# UPF0688 protein C1orf174 homolog (Q5M951) in Rattus norvegicus

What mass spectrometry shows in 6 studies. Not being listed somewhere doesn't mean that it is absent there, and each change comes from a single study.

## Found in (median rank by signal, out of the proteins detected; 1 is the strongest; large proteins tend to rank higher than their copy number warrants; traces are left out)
  kidney tubules; rank 2700 of 5900 (1 study)
  kidney; rank 3200 of 7300 (3 studies, 2700 to 3200)
  glomerulus; rank 2900 of 6200 (1 study)
  bone marrow mesenchymal stromal cells; rank 3300 of 7300 (1 study)
  NR8383 cells; rank 3200 of 6000 (1 study)